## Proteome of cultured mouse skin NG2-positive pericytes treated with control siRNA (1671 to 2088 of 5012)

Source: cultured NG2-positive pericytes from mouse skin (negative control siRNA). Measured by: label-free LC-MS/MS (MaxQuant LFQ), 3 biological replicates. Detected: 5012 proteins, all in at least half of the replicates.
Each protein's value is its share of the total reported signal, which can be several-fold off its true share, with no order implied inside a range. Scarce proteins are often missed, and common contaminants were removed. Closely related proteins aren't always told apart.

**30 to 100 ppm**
Abcd3
Abhd14b
Abhd16a
Acad9
Acadm
Aco1
Acot2
Actr10
Adam9
Add3
Adrm1
Afap1
Afg3l2
Aip
Alad
Aldh6a1
Aldh9a1
Alg2
Alg5
Ankrd17
Ankrd44
Anp32e
Apool
Arap1
Arhgap17
Arpp19
Arsa
Arsb
Asl
Ate1
Atp6v0a1
Atp6v1c1
Atp6v1d
Atp6v1g1
Axl
Bag1
Bag5
Baiap2l1
Bcar1
Bcat2
Bola2
Bpnt2
Brix1
Bst2
Ca2
Carm1
Cbl
Ccar1
Ccdc22
Cdk5
Cds2
Celf2
Chid1
Cisd1
Clca3a1
Clptm1
Clptm1l
Clta
Cmtr1
Cnn1
Cobll1
Cog3
Cog4
Col15a1
Col6a2
Col8a1
Commd2
Commd3
Commd8
Copg2
Cops8
Cpox
Cpt1a
Cr1l
Creg1
Crlf1
Crocc
Cryz
Csf1
Csk
Ctdp1
Ctla2a
Ctsc
Cuta
Cyc1
Cyria
Cyth3
Czib
Dag1
Dcakd
Dctn4
Ddah2
Ddrgk1
Ddx46
Dhrs7
Dhx29
Dhx36
Dhx58
Dis3
Dkc1
Dnmt1
Dock1
Dohh
Dpm1
Dpp7
Dpp9
Dusp3
Eci1
Eci2
Eif2b2
Eif2s3y
Eif4a3
Eif4g3
Elmo2
Elp1
Emc7
Emc8
Endod1
Enoph1
Eny2
Eogt
Ewsr1
Exoc1
Exoc2
Exoc3
Exoc5
Ext2
Fam114a2
Fam91a1
Fam98a
Fhl1
Fhl3
Fkbp15
Fkbp2
Fmr1
Fstl1
Gak
Gapvd1
Gclc
Glrx
Gltp
Gm2a
Gmds
Gmppa
Gmpr2
Gna13
Gnaq
Gne
Gnl1
Golm1
Gopc
Gpnmb
Gpx1
Gpx4
Gpx8
Gtf2f2
H1-1
H1-5
Hacd3
Helz2
Herc4
Hmgb2
Hmgcs1
Hnrnpul1
Hp1bp3
Hs1bp3
Hsd17b11
Hsd17b7
Hspa14
Hspa2
Huwe1
Idua
Ifi35
Igf2r
Il6st
Ilvbl
Inppl1
Ipo9
Isoc1
Itm2b
Itpr3
Itsn1
Jup
Lactb2
Lamb2
Lamtor5
Letm1
Lgalsl
Lgmn
Lsm12
Lsm8
Lss
Luc7l2
Lypla2
Lzic
Man2b1
Man2c1
Map10
Map1lc3b
Map6
Mapkapk2
Mbnl2
Mcm2
Mcm4
Mcm5
Mcmbp
Mcu
Mettl3
Mfsd10
Mgst1
Mical1
Micos13
Mms19
Mmut
Mob1a/Mob1b
Mon2
Mospd2
Mphosph8
Mri1
Msrb3
Mt1
Mtarc2
Mtco1
Mthfd2
Mycbp
Mycbp2
Myh14
Myo1e
Myo6
Nae1
Ndufa5
Ndufb9
Ndufs5
Ndufs8
Ndufv2
Necap2
Nfkb1
Nhlrc2
Nid2
Nipsnap3b
Nmi
Nop2
Npepl1
Nqo1
Nrp1
Nt5c3a
Nudt21
Nup133
Nup214
Oas3
Ogfr
Ogt
Oxr1
P3h4
Pabpn1
Papss1
Pbdc1
Pc
Pcyt1a
Pdcd5
Pepd
Pex5
Pfdn2
Pfdn5
Pfdn6
Pfn2
Pgpep1
Pi4k2a
Piezo1
Pik3c2a
Pin4
Pip4k2b
Pkn2
Pmpcb
Pnn
Pnpt1
Poglut1
Polr2b
Ppm1b
Ppp1r14b
Ppp1r2
Ppp2r5c
Ppp3cb
Ppp6c
Ppt1
Prkag1
Prkar2b
Prkcd
Prpsap1
Prune1
Psmd10
Psmd9
Ptk2
Ptpn12
Ptrh2
Pum3
Pycard
Pycr1
Uncharacterized protein C1orf198 homolog (Q8C3W1)
Protein Njmu-R1 (Q9CYI0)
Rab31
Rbbp9
Rbm14
Rbms1
Rbpms
Rcc2
Rdh11
Rela
Relch
Rexo2
Rhoj
Ric8a
Rnmt
Rock1
Rpe
Rpl29
Rpl34
Rpl35
Rpl36a
Rragc
Rrm2
RtcA
Rwdd1
Samd4b
Sec16a
Sel1l
Selenof
Sema7a
Setd3
Sf1
Sf3b6
Sfxn1
Slc12a4
Slc16a3
Slc2a1
Slit3
Smarca5
Smarcc1
Smc1a
Smc3
Smcr8
Smu1
Snap29
Snrpb/Snrpn
Sorbs2
Sorbs3
Sptlc1
Sra1
Src
Srrm2
Srrt
Stat6
Stau1
Ston1
Strip1
Sts
Stx18
Stx7
Sub1
Suclg1
Sumf2
Sumo1
Supt16h
Supt5h
Susd2
Syne1
Taok3
Tax1bp3
Tbcb
Tbl2
Tceal9
Tcerg1
Tet2
Tial1
Tjp2
Tmed5
Tmem119
Tmem214
Tmlhe
Tmx1
Tnpo2
Tnpo3
Tom1l2
Tor1b
Tor3a
Tpd52
Trappc3
Trip10
Tsfm
Tsg101
Tuba4a
Twf2
U2af1
Ube2h
Ube2j1
Ubxn4
Uchl3/Uchl4
Ugt1a6
Uqcr10
Usp19
Usp34
Vps13c
Vps16
Vps25
Vps35l
Washc4
Wdr12
Wdr26
Wdr77
Xrcc5
Ybx3
Yme1l1
Ythdf2
Zc3h15
Zc3hav1
Zpr1
Zw10
Zzef1